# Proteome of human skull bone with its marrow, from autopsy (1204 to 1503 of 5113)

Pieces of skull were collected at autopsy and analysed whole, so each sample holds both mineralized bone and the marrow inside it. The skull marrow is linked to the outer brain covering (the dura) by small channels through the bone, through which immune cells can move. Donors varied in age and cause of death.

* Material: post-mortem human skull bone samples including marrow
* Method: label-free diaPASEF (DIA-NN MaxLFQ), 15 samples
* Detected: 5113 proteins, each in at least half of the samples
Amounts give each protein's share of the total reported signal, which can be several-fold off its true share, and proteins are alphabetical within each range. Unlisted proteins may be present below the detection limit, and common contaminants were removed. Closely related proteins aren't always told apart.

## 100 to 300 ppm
* Ig-like domain-containing protein (A0A0G2JRQ6)
* Alanine--tRNA ligase, cytoplasmic (AARS1) [P49588]
* ATP-binding cassette sub-family B member 10, mitochondrial (ABCB10) [Q9NRK6]
* Complex I assembly factor ACAD9, mitochondrial (ACAD9) [Q9H845]
* Cytoplasmic aconitate hydratase (ACO1) [P21399]
* Acyl-coenzyme A thioesterase 2, mitochondrial (ACOT2/ACOT1) [P49753]
* Alpha-actinin-2 (ACTN2) [P35609]
* Beta-centractin (ACTR1B/ACTR1A) [P42025]
* Adenylosuccinate lyase (ADSL) [P30566]
* Mitochondrial inner membrane m-AAA protease component AFG3L2 (AFG3L2) [Q9Y4W6]
* Afamin (AFM) [P43652]
* Acylglycerol kinase, mitochondrial (AGK) [Q53H12]
* AH receptor-interacting protein (AIP) [O00170]
* Aldehyde dehydrogenase family 3 member A2 (ALDH3A2) [P51648]
* Fructose-bisphosphate aldolase C (ALDOC) [P09972]
* Apoptosis inhibitor 5 (API5) [Q9BZZ5]
* Coatomer subunit delta (ARCN1) [P48444]
* Arginine and glutamate-rich protein 1 (ARGLU1) [Q9NWB6]
* Rho guanine nucleotide exchange factor 2 (ARHGEF2) [Q92974]
* ADP-ribosylation factor-like protein 8B (ARL8B) [Q9NVJ2]
* Sarcoplasmic/endoplasmic reticulum calcium ATPase 2 (ATP2A2) [P16615]
* V-type proton ATPase subunit C 1 (ATP6V1C1) [P21283]
* V-type proton ATPase subunit D (ATP6V1D) [Q9Y5K8]
* V-type proton ATPase subunit G 1 (ATP6V1G1) [O75348]
* Beta-2-microglobulin (B2M) [P61769]
* Large proline-rich protein BAG6 (BAG6) [P46379]
* B-cell receptor-associated protein 31 (BCAP31) [P51572]
* Protein BRICK1 (BRK1) [Q8WUW1]
* Multifunctional protein CAD (CAD) [P27708]
* Calumenin (CALU) [O43852]
* Cell cycle and apoptosis regulator protein 2 (CCAR2) [Q8N163]
* Ceramide transfer protein (CERT1) [Q9Y5P4]
* Complement factor I (CFI) [P05156]
* MICOS complex subunit MIC19 (CHCHD3) [Q9NX63]
* Chitotriosidase-1 (CHIT1) [Q13231]
* Charged multivesicular body protein 1b (CHMP1B) [Q7LBR1]
* C-type lectin domain family 11 member A (CLEC11A) [Q9Y240]
* Clathrin interactor 1 (CLINT1) [Q14677]
* Clathrin light chain B (CLTB) [P09497]
* Chymase (CMA1) [P23946]
* CCR4-NOT transcription complex subunit 3 (CNOT3) [O75175]
* Coatomer subunit beta (COPB1) [P53618]
* COP9 signalosome complex subunit 6 (COPS6) [Q7L5N1]
* Coronin-1C (CORO1C) [Q9ULV4]
* Carnitine O-palmitoyltransferase 1, liver isoform (CPT1A) [P50416]
* Lambda-crystallin homolog (CRYL1) [Q9Y2S2]
* Cold shock domain-containing protein E1 (CSDE1) [O75534]
* Exportin-2 (CSE1L) [P55060]
* Casein kinase II subunit beta (CSNK2B) [P67870]
* NADH-cytochrome b5 reductase 1 (CYB5R1) [Q9UHQ9]
* Dynactin subunit 1 (DCTN1) [Q14203]
* Spliceosome RNA helicase DDX39B (DDX39B) [Q13838]
* Protein DEK (DEK) [P35659]
* Dystrophin (DMD) [P11532]
* DnaJ homolog subfamily C member 8 (DNAJC8) [O75937]
* Dynamin-1-like protein (DNM1L) [O00429]
* Dynamin-2 (DNM2) [P50570]
* Aspartyl aminopeptidase (DNPEP) [Q9ULA0]
* Dedicator of cytokinesis protein 8 (DOCK8) [Q8NF50]
* Dolichol-phosphate mannosyltransferase subunit 1 (DPM1) [O60762]
* Dipeptidyl peptidase 2 (DPP7) [Q9UHL4]
* Destrin (DSTN) [P60981]
* Dysferlin (DYSF) [O75923]
* Ethylmalonyl-CoA decarboxylase (ECHDC1) [Q9NTX5]
* Enoyl-CoA hydratase, mitochondrial (ECHS1) [P30084]
* Enoyl-CoA delta isomerase 1, mitochondrial (ECI1) [P42126]
* 116 kDa U5 small nuclear ribonucleoprotein component (EFTUD2) [Q15029]
* Eukaryotic translation initiation factor 3 subunit B (EIF3B) [P55884]
* Eukaryotic initiation factor 4A-II (EIF4A2) [Q14240]
* Eukaryotic translation initiation factor 4 gamma 1 (EIF4G1) [Q04637]
* Protein enabled homolog (ENAH) [Q8N8S7]
* Gamma-enolase (ENO2) [P09104]
* Ectonucleoside triphosphate diphosphohydrolase 1 (ENTPD1) [P49961]
* Endoplasmic reticulum aminopeptidase 1 (ERAP1) [Q9NZ08]
* ERO1-like protein alpha (ERO1A) [Q96HE7]
* Coagulation factor IX (F9) [P00740]
* Phenylalanine--tRNA ligase beta subunit (FARSB) [Q9NSD9]
* F-box only protein 7 (FBXO7) [Q9Y3I1]
* Ferrochelatase, mitochondrial (FECH) [P22830]
* Peptidyl-prolyl cis-trans isomerase FKBP11 (FKBP11) [Q9NYL4]
* Peptidyl-prolyl cis-trans isomerase FKBP4 (FKBP4) [Q02790]
* Folate receptor beta (FOLR2) [P14207]
* Far upstream element-binding protein 3 (FUBP3) [Q96I24]
* Galactose mutarotase (GALM) [Q96C23]
* Golgi apparatus protein 1 (GLG1) [Q92896]
* Glutaredoxin-3 (GLRX3) [O76003]
* GMP synthase [glutamine-hydrolyzing] (GMPS) [P49915]
* Guanine nucleotide-binding protein G(i) subunit alpha-3 (GNAI3) [P08754]
* Guanine nucleotide-binding protein G(s) subunit alpha isoforms XLas (GNAS) [Q5JWF2]
* Guanine nucleotide-binding protein G(I)/G(S)/G(O) subunit gamma-2 (GNG2) [P59768]
* Glycerol-3-phosphate dehydrogenase 1-like protein (GPD1L) [Q8N335]
* Growth factor receptor-bound protein 2 (GRB2) [P62993]
* Glyoxylate reductase/hydroxypyruvate reductase (GRHPR) [Q9UBQ7]
* GrpE protein homolog 1, mitochondrial (GRPEL1) [Q9HAV7]
* Glutathione S-transferase kappa 1 (GSTK1) [Q9Y2Q3]
* Histone H2B type 1-A (H2BC1) [Q96A08]
* Hemoglobin subunit theta-1 (HBQ1) [P09105]
* Vigilin (HDLBP) [Q00341]
* Hemogen (HEMGN) [Q9BXL5]
* Signal peptide peptidase (HM13) [Q8TCT9]
* Heterogeneous nuclear ribonucleoprotein H (HNRNPH1) [P31943]
* Heterogeneous nuclear ribonucleoprotein U-like protein 1 (HNRNPUL1) [Q9BUJ2]
* Very-long-chain 3-oxoacyl-CoA reductase (HSD17B12) [Q53GQ0]
* Isoleucine--tRNA ligase, cytoplasmic (IARS1) [P41252]
* Intercellular adhesion molecule 3 (ICAM3) [P32942]
* Isocitrate dehydrogenase [NAD] subunit alpha, mitochondrial (IDH3A) [P50213]
* Insulin-like growth factor-binding protein 5 (IGFBP5) [P24593]
* Immunoglobulin heavy variable 1-2 (IGHV1-2) [P23083]
* Immunoglobulin heavy variable 2-70D (IGHV2-70D) [A0A0C4DH43]
* Immunoglobulin heavy variable 3-30 (IGHV3-30/IGHV3-30-5) [P01768]
* Phosphatidylinositol 3,4,5-trisphosphate 5-phosphatase 1 (INPP5D) [Q92835]
* Ras GTPase-activating-like protein IQGAP2 (IQGAP2) [Q13576]
* Integrin alpha-1 (ITGA1) [P56199]
* Integrin beta-3 (ITGB3) [P05106]
* Isovaleryl-CoA dehydrogenase, mitochondrial (IVD) [P26440]
* Lysine--tRNA ligase (KARS1) [Q15046]
* Kinesin-like protein KIF20B (KIF20B) [Q96Q89]
* Ragulator complex protein LAMTOR5 (LAMTOR5) [O43504]
* Leucine-rich repeat flightless-interacting protein 2 (LRRFIP2) [Q9Y608]
* U6 snRNA-associated Sm-like protein LSm6 (LSM6) [P62312]
* U6 snRNA-associated Sm-like protein LSm7 (LSM7) [Q9UK45]
* Microtubule-actin cross-linking factor 1, isoforms 1/2/3/4/5 (MACF1) [Q9UPN3]
* Microtubule-associated protein 1 light chain 3 beta 2 (MAP1LC3B2/MAP1LC3B) [A6NCE7]
* Dual specificity mitogen-activated protein kinase kinase 1 (MAP2K1) [Q02750]
* S-adenosylmethionine synthase isoform type-2 (MAT2A) [P31153]
* Myelin basic protein (MBP) [P02686]
* Muskelin (MKLN1) [Q9UL63]
* Multimerin-1 (MMRN1) [Q13201]
* MORC family CW-type zinc finger protein 4 (MORC4) [Q8TE76]
* Phosphatidylinositol-3,5-bisphosphate 3-phosphatase MTMR6 (MTMR6) [Q9Y217]
* Myotrophin (MTPN) [P58546]
* Major vault protein (MVP) [Q14764]
* Myeloid-derived growth factor (MYDGF) [Q969H8]
* Myosin-7B (MYH7B/MYH3/MYH1/…) [A7E2Y1]
* Unconventional myosin-XIX (MYO19) [Q96H55]
* Unconventional myosin-Ig (MYO1G) [B0I1T2]
* Unconventional myosin-VIIa (MYO7A) [Q13402]
* N-acetylneuraminate-9-phosphate synthase (NANS) [Q9NR45]
* Nucleosome assembly protein 1-like 4 (NAP1L4) [Q99733]
* NAD(P)H-hydrate epimerase (NAXE) [Q8NCW5]
* Neutrophil cytosol factor 1 (NCF1) [P14598]
* Neutrophil cytosol factor 2 (NCF2) [P19878]
* NADH dehydrogenase [ubiquinone] 1 alpha subcomplex subunit 9, mitochondrial (NDUFA9) [Q16795]
* NADH dehydrogenase [ubiquinone] 1 subunit C2 (NDUFC2) [O95298]
* NADH dehydrogenase [ubiquinone] iron-sulfur protein 4, mitochondrial (NDUFS4) [O43181]
* NADH dehydrogenase [ubiquinone] iron-sulfur protein 8, mitochondrial (NDUFS8) [O00217]
* Nebulin (NEB) [P20929]
* Neudesin (NENF) [Q9UMX5]
* NIF3-like protein 1 (NIF3L1) [Q9GZT8]
* Protein NipSnap homolog 2 (NIPSNAP2) [O75323]
* BOS complex subunit NOMO3 (NOMO3/NOMO2) [P69849]
* NPC intracellular cholesterol transporter 2 (NPC2) [P61916]
* Neuroplastin (NPTN) [Q9Y639]
* Cytosolic purine 5'-nucleotidase (NT5C2) [P49902]
* Nuclear migration protein nudC (NUDC) [Q9Y266]
* Osteoclast-stimulating factor 1 (OSTF1) [Q92882]
* Ubiquitin thioesterase OTUB1 (OTUB1) [Q96FW1]
* Polyadenylate-binding protein 2 (PABPN1) [Q86U42]
* Beta-parvin (PARVB) [Q9HBI1]
* Pterin-4-alpha-carbinolamine dehydratase (PCBD1) [P61457]
* Pyridoxal kinase (PDXK) [O00764]
* Platelet endothelial cell adhesion molecule (PECAM1) [P16284]
* Peflin (PEF1) [Q9UBV8]
* Xaa-Pro dipeptidase (PEPD) [P12955]
* Prefoldin subunit 1 (PFDN1) [O60925]
* Prefoldin subunit 5 (PFDN5) [Q99471]
* Membrane-associated progesterone receptor component 2 (PGRMC2) [O15173]
* Pleckstrin homology-like domain family B member 1 (PHLDB1) [Q86UU1]
* Progesterone-induced-blocking factor 1 (PIBF1) [Q8WXW3]
* Phosphatidylinositol-binding clathrin assembly protein (PICALM) [Q13492]
* Phosphatidylinositol 5-phosphate 4-kinase type-2 alpha (PIP4K2A) [P48426]
* PITH domain-containing protein 1 (PITHD1) [Q9GZP4]
* Phosphatidylinositol transfer protein beta isoform (PITPNB) [P48739]
* Serine/threonine-protein kinase N1 (PKN1) [Q16512]
* Perilipin-4 (PLIN4) [Q96Q06]
* Plastin-1 (PLS1) [Q14651]
* Proline-rich nuclear receptor coactivator 1 (PNRC1) [Q12796]
* Inorganic pyrophosphatase 2, mitochondrial (PPA2) [Q9H2U2]
* Phosphopantothenate--cysteine ligase (PPCS) [Q9HAB8]
* Serine/threonine-protein phosphatase PP1-alpha catalytic subunit (PPP1CA) [P62136]
* Lysosomal Pro-X carboxypeptidase (PRCP) [P42785]
* Prolargin (PRELP) [P51888]
* cAMP-dependent protein kinase type I-alpha regulatory subunit (PRKAR1A) [P10644]
* cAMP-dependent protein kinase type II-alpha regulatory subunit (PRKAR2A) [P13861]
* cAMP-dependent protein kinase type II-beta regulatory subunit (PRKAR2B) [P31323]
* Protein arginine N-methyltransferase 1 (PRMT1) [Q99873]
* Vitamin K-dependent protein Z (PROZ) [P22891]
* Pre-mRNA-processing factor 19 (PRPF19) [Q9UMS4]
* Pre-mRNA-processing-splicing factor 8 (PRPF8) [Q6P2Q9]
* Proteasome subunit beta type-10 (PSMB10) [P40306]
* Proteasome subunit beta type-5 (PSMB5) [P28074]
* Proteasome subunit beta type-8 (PSMB8) [P28062]
* 26S proteasome non-ATPase regulatory subunit 10 (PSMD10) [O75832]
* 26S proteasome non-ATPase regulatory subunit 12 (PSMD12) [O00232]
* Proteasome inhibitor PI31 subunit (PSMF1) [Q92530]
* Proline-serine-threonine phosphatase-interacting protein 2 (PSTPIP2) [Q9H939]
* Polypyrimidine tract-binding protein 1 (PTBP1) [P26599]
* Glycogen phosphorylase, brain form (PYGB) [P11216]
* KH domain-containing RNA-binding protein QKI (QKI) [Q96PU8]
* Ras-related protein Rab-21 (RAB21) [Q9UL25]
* DNA repair protein RAD50 (RAD50) [Q92878]
* Putative RNA-binding protein 15B (RBM15B) [Q8NDT2]
* Retinol-binding protein 4 (RBP4) [P02753]
* Regulator of chromosome condensation (RCC1) [P18754]
* Radixin (RDX) [P35241]
* Chaperone Ric-8B (RIC8B) [Q9NVN3]
* Ribonuclease T2 (RNASET2) [O00584]
* E3 ubiquitin-protein ligase BRE1B (RNF40) [O75150]
* Aminopeptidase B (RNPEP) [Q9H4A4]
* RNA-binding protein RO60 (RO60) [P10155]
* Replication protein A 32 kDa subunit (RPA2) [P15927]
* Large ribosomal subunit protein uL6 (RPL9) [P32969]
* Regulation of nuclear pre-mRNA domain-containing protein 1B (RPRD1B) [Q9NQG5]
* Small ribosomal subunit protein uS11 (RPS14) [P62263]
* RNA-splicing ligase RtcB homolog (RTCB) [Q9Y3I0]
* Small COPII coat GTPase SAR1A (SAR1A) [Q9NR31]
* Vesicle-trafficking protein SEC22b (SEC22B) [O75396]
* Protein transport protein Sec61 subunit beta (SEC61B) [P60468]
* Translocation protein SEC62 (SEC62) [Q99442]
* Septin-11 (SEPTIN11) [Q9NVA2]
* Septin-2 (SEPTIN2) [Q15019]
* Septin-9 (SEPTIN9) [Q9UHD8]
* Splicing factor 3A subunit 1 (SF3A1) [Q15459]
* Splicing factor 3B subunit 1 (SF3B1) [O75533]
* Sialoadhesin (SIGLEC1) [Q9BZZ2]
* Signal-induced proliferation-associated protein 1 (SIPA1) [Q96FS4]
* SLAIN motif-containing protein 2 (SLAIN2) [Q9P270]
* Amino acid transporter heavy chain SLC3A2 (SLC3A2) [P08195]
* SRA stem-loop-interacting RNA-binding protein, mitochondrial (SLIRP) [Q9GZT3]
* Structural maintenance of chromosomes protein 2 (SMC2) [O95347]
* Structural maintenance of chromosomes protein 4 (SMC4) [Q9NTJ3]
* U5 small nuclear ribonucleoprotein 200 kDa helicase (SNRNP200) [O75643]
* Sorting nexin-1 (SNX1) [Q13596]
* Sorting nexin-5 (SNX5) [Q9Y5X3]
* Sorting nexin-6 (SNX6) [Q9UNH7]
* Sorbitol dehydrogenase (SORD) [Q00796]
* Signal peptidase complex subunit 2 (SPCS2) [Q15005]
* Spectrin beta chain, non-erythrocytic 5 (SPTBN5) [Q9NRC6]
* Serine/arginine-rich splicing factor 6 (SRSF6) [Q13247]
* Serine/arginine-rich splicing factor 9 (SRSF9) [Q13242]
* FACT complex subunit SSRP1 (SSRP1) [Q08945]
* Stimulator of interferon genes protein (STING1) [Q86WV6]
* Syntaxin-7 (STX7) [O15400]
* Synaptophysin-like protein 1 (SYPL1) [Q16563]
* Tapasin (TAPBP) [O15533]
* Transcription elongation factor A protein 1 (TCEA1) [P23193]
* T-complex protein 11-like protein 2 (TCP11L2) [Q8N4U5]
* Thy-1 membrane glycoprotein (THY1) [P04216]
* Tropomodulin-1 (TMOD1) [P28289]
* Protein disulfide-isomerase TMX3 (TMX3) [Q96JJ7]
* Troponin T, fast skeletal muscle (TNNT3) [P45378]
* DNA topoisomerase 1 (TOP1) [P11387]
* DNA topoisomerase 2-beta (TOP2B) [Q02880]
* Translationally-controlled tumor protein (TPT1) [P13693]
* E3 ubiquitin-protein ligase TTC3 (TTC3) [P53804]
* Tubulin beta-3 chain (TUBB3) [Q13509]
* Tubulin beta-4A chain (TUBB4A) [P04350]
* Tubulin beta-6 chain (TUBB6) [Q9BUF5]
* Tubulin beta-8 chain (TUBB8) [Q3ZCM7]
* Thioredoxin domain-containing protein 12 (TXNDC12) [O95881]
* Thioredoxin reductase 1, cytoplasmic (TXNRD1) [Q16881]
* NEDD8-conjugating enzyme Ubc12 (UBE2M) [P61081]
* E3 ubiquitin-protein ligase UBR4 (UBR4) [Q5T4S7]
* Vesicle-associated membrane protein 8 (VAMP8) [Q9BV40]
* Valine--tRNA ligase (VARS1) [P26640]
* Intermembrane lipid transfer protein VPS13C (VPS13C) [Q709C8]
* Exportin-1 (XPO1) [O14980]
* Exportin-7 (XPO7) [Q9UIA9]
* Tyrosine--tRNA ligase, cytoplasmic (YARS1) [P54577]
* 14-3-3 protein theta (YWHAQ) [P27348]
* DBF4-type zinc finger-containing protein 2 (ZDBF2) [Q9HCK1]
* Uncharacterized protein ZSWIM9 (ZSWIM9) [Q86XI8]

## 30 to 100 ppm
* Adhesion G-protein coupled receptor V1 (ADGRV1) [Q8WXG9]
* AMP deaminase 2 (AMPD2) [Q01433]
* AP-2 complex subunit alpha-2 (AP2A2) [O94973]
* V-type proton ATPase subunit H (ATP6V1H) [Q9UI12]
* Uncharacterized protein C9orf40 (C9orf40) [Q8IXQ3]
* Chromobox protein homolog 3 (CBX3) [Q13185]
* Collagen alpha-1(XXII) chain (COL22A1) [Q8NFW1]
* Coronin-7 (CORO7) [P57737]
* Tyrosine-protein kinase CSK (CSK) [P41240]
* m7GpppX diphosphatase (DCPS) [Q96C86]
* Eukaryotic translation initiation factor 4B (EIF4B) [P23588]
* Eukaryotic peptide chain release factor subunit 1 (ETF1) [P62495]
* Fumarylacetoacetase (FAH) [P16930]
* Rab GDP dissociation inhibitor alpha (GDI1) [P31150]
* Glutaminase kidney isoform, mitochondrial (GLS) [O94925]
* N-acetylglucosamine-6-sulfatase (GNS) [P15586]
* Leucine--tRNA ligase, cytoplasmic (LARS1) [Q9P2J5]
* Hormone-sensitive lipase (LIPE) [Q05469]
* Nucleobindin-2 (NUCB2) [P80303]
* Fibrocystin (PKHD1) [P08F94]
* Ras-related protein Rab-32 (RAB32) [Q13637]
* Ras-related protein Rab-33B (RAB33B) [Q9H082]
* SUMO-activating enzyme subunit 1 (SAE1) [Q9UBE0]
* Sorting and assembly machinery component 50 homolog (SAMM50) [Q9Y512]
* Serine--tRNA ligase, cytoplasmic (SARS1) [P49591]
* Protein transport protein Sec23A (SEC23A) [Q15436]
* WD repeat-containing protein 5 (WDR5) [P61964]
* BUB3-interacting and GLEBS motif-containing protein ZNF207 (ZNF207) [O43670]